## IRC22 (Increased recombination centers protein 22), Saccharomyces cerevisiae [P40006]

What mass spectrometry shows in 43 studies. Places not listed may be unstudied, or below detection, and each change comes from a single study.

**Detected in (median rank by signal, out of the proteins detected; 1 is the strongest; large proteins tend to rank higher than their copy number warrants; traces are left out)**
- cultured cells  #1700 of 3400 (37 studies, middle half 1300 to 2000)

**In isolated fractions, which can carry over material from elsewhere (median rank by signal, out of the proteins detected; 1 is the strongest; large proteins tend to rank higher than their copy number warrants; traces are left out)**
- cultured cells, ER membranes, Elo3 immunoisolation  #65 of 2100 (1 study)
- cultured cells, ER membranes, Rtn1 immunoisolation  #130 of 1600 (1 study)
- cultured cells, 6,000 g pellet  #540 of 4000 (1 study)
- cultured cells, carbonate-washed membranes  #530 of 2900 (1 study)
- cultured cells, 3,000 g pellet  #640 of 3900 (1 study)
- cultured cells, vacuoles  #460 of 2100 (1 study)
- cultured cells, 1,000 g pellet  #720 of 3900 (1 study)
- cultured cells, vacuolar membrane  #680 of 2600 (1 study)
- cultured cells, 12,000 g pellet  #820 of 3600 (1 study)

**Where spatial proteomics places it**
- endoplasmic reticulum  yeast cells

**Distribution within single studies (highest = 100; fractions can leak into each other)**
- fractions of cultured cells: ER membranes, Rtn1 immunoisolation 100, carbonate-washed membranes 18, crude membranes 7, whole 4
- fractions of cultured cells: 3,000 g pellet 100, 6,000 g pellet 99, 1,000 g pellet 70, 12,000 g pellet 55, down to 24,000 g pellet 18

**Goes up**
- oleate vs glucose as carbon source, in whole cells of Saccharomyces cerevisiae strain BY4741: 1.8-fold (n=4)

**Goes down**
- desiccated and rehydrated soluble fraction vs total lysate, in clarified lysate of Saccharomyces cerevisiae BY4742 cells from log-phase culture: 11-fold (n=3)
- 37 °C vs 23 °C in wild type, in mitochondria isolated from Saccharomyces cerevisiae YPH499 cells: 1.7-fold (n=4)

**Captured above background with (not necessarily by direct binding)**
- wild-type uS5-FTP pull-down vs FTP alone, in FTP affinity purifications from Saccharomyces cerevisiae cells: quantified only in uS5 wild type (n=4)

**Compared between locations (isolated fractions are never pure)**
- Elo3-isolated ER membranes vs whole cell lysate, in Saccharomyces cerevisiae cells expressing Elo3 bait grown in SCD complete medium: 15-fold higher (n=3)
- Rtn1-isolated ER membranes vs whole cell lysate, in Saccharomyces cerevisiae cells expressing Rtn1 bait grown in SCD complete medium: 16-fold higher (n=3)